## Colonic versus ileal contents in healthy adult dogs

Colonic contents were compared with ileal contents from the same healthy adult dogs, sampled after euthanasia for another study and measured by GC-TOF mass spectrometry. Passing from the small to the large intestine, digesta move from a site of nutrient absorption to one of dense bacterial fermentation.

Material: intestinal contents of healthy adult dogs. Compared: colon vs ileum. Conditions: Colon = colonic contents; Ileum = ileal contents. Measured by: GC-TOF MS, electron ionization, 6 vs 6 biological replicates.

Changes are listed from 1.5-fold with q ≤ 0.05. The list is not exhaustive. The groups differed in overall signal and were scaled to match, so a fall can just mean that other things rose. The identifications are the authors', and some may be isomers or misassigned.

Of 196 compounds compared, 31 were higher and 39 lower in “Colon” than in “Ileum”.

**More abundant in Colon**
compound,factor,consistent_replicates,q
3-(4-Hydroxyphenyl)propionic acid,42x,6/6,2e-05
Phenylethylamine,20x,6/6,0.0004
5-Aminovaleric acid,20x,6/6,0.001
4-Hydroxyphenylacetic acid,19x,6/6,6e-05
Putrescine,18x,6/6,0.004
Indole-3-acetic acid,16x,6/6,0.0003
Xylose,9.7x,6/6,0.0002
N-Acetylgalactosamine,8.7x,6/6,0.003
Galactose,7.3x,6/6,0.007
Piperidone,7x,6/6,0.001
6-Deoxyglucose,6.8x,6/6,0.001
Sinapic acid,6.5x,6/6,0.003
7-Methylguanine,6.4x,6/6,0.0004
Fucose,6.2x,6/6,0.003
Pipecolic acid,6.1x,6/6,0.005
Glycolic acid,5.9x,6/6,0.002
Methyl galactoside,5.4x,6/6,0.004
3-(3-Hydroxyphenyl)propionic acid,4.9x,5/6,0.04
2-Deoxytetronic acid,4.8x,6/6,0.003
Homoserine,4.7x,6/6,0.01
Ferulic acid,4.6x,6/6,0.004
Fructose,4.3x,6/6,0.02
Ribose,4.2x,6/6,0.01
3-Phenyllactic acid,4x,5/6,0.04
"3,4-Dihydroxyphenylacetic acid",4x,6/6,0.005
Norvaline,3.7x,5/6,0.04
Quinic acid,3.4x,6/6,0.04
Glucose,3.2x,6/6,0.005
2-Hydroxyglutaric acid,3x,6/6,0.04
Caffeic acid,2.9x,6/6,0.02
Vanillic acid,2.9x,6/6,0.04

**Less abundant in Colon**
molecule,factor,consistent_replicates,q
Cystine,56x,6/6,1e-05
Phosphate,49x,6/6,1e-05
Uric acid,43x,6/6,0.0002
Proline,24x,6/6,8e-05
Glycine,24x,6/6,1e-05
Ethanolamine,23x,6/6,1e-05
Glutamine,19x,6/6,0.002
Hexitol,18x,6/6,0.0002
Histidine,12x,6/6,0.003
Threonine,10x,6/6,0.003
Glycerol,10x,6/6,5e-05
Methionine,9.9x,6/6,0.003
Ornithine,9.1x,6/6,0.004
Leucine,9x,6/6,0.004
Aspartic acid,8.8x,6/6,0.003
Aminomalonic acid,8.7x,6/6,0.0003
Serine,8.4x,6/6,0.003
Isoleucine,8.1x,6/6,0.007
Citric acid,7.6x,6/6,0.002
Pyroglutamic acid,7.5x,6/6,0.003
Valine,7.4x,6/6,0.005
Xylitol,6.8x,6/6,0.003
Glutamic acid,6.3x,6/6,0.004
Creatinine,6.2x,6/6,0.02
Hexuronic acid,6.1x,5/6,0.04
Urea,6.1x,6/6,0.008
Alanine,5.8x,6/6,0.003
2-Oxobutanoic acid,5.2x,6/6,0.004
Phenylalanine,4.8x,6/6,0.04
Tryptophan,4.5x,6/6,0.03
Tyrosine,4.4x,6/6,0.04
Orotic acid,4.3x,6/6,0.02
Cysteine,4x,6/6,0.007
MG 18:0,3.8x,6/6,0.02
Citrulline,3.6x,5/6,0.04
Threonic acid,2.6x,6/6,0.05
Glycerol 3-galactoside,2.5x,6/6,0.02
Asparagine,2.4x,6/6,0.04
Levoglucosan,1.9x,6/6,0.04

Protein amino acids, phosphate, uric acid and urea are several- to many-fold lower in the colon, reflecting absorption and bacterial consumption. Bacterial fermentation products rise sharply, among them 3-(4-hydroxyphenyl)propionic acid, phenylethylamine, 5-aminovaleric acid, putrescine and indole-3-acetic acid, along with mucin- and fibre-derived sugars such as fucose, galactose, xylose and N-acetylgalactosamine.